Title: Plasmodium falciparum PF3D7_0530900 (Formin 1)

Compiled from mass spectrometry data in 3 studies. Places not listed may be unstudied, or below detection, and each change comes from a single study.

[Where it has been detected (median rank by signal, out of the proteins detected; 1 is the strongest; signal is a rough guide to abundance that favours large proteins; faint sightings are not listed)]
* cultured cells (Plasmodium falciparum with Homo sapiens) | no. 1400 of 2500 (1 study)
* cultured cells | no. 2600 of 3800 (2 studies, 2400 to 2900)
* gametocytes | no. 2900 of 4300 (1 study)

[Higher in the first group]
* GID2 knockout vs wild type — Plasmodium falciparum parasites in cultured human red blood cells, whole cell lysate — 1.6x (n=5)
* DPL deletion vs wild type, day 9 — Plasmodium falciparum IGP2 gametocytes in cultured human red blood cells — 1.5x (n=4)